## Drosophila melanogaster PPO1 tyrosinase

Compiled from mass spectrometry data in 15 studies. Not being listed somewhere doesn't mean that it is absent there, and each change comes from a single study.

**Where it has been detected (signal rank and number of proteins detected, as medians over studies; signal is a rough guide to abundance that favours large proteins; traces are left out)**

  head  #260 of 5300 (3 studies, 95 to 270)
  prepupa  #310 of 6900 (1 study)
  female reproductive tract  #170 of 1700 (1 study)
  larva  #340 of 5100 (2 studies, 120 to 560)
  whole body  #460 of 4300 (2 studies, 410 to 520)
  trachea  #210 of 700 (1 study)
  testis  #920 of 5700 (1 study)
  male accessory gland  #800 of 1500 (1 study)
  flight muscle  #1000 of 2200 (1 study)
  S2 cells (Drosophila melanogaster with Cricket paralysis virus)  #920 of 1400 (1 study)
  S2 cells  #930 of 1400 (1 study)

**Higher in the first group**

  fat body of third instar Drosophila melanogaster larvae; POLγ exonuclease-deficient mtDNA mutator vs tamas wild-type control: 2.5x (n=4)
  dissected guts of adult female Drosophila melanogaster; P. entomophila infection (16 h) vs uninfected: 3x (n=5)
  indirect flight muscles of adult Drosophila melanogaster; salm knockdown vs wild type: 4x (n=2)
  wing imaginal discs of third-instar larvae of Drosophila melanogaster; RpS3 heterozygous mutant vs wild type: 2.1x (n=3)

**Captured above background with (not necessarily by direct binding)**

  biotinylated proteins pulled down from larval hemolymph of Drosophila melanogaster expressing a biotin ligase in the fat body; Golgi Mgat2-TurboID vs lacZ control without TurboID: 7.8x (n=3)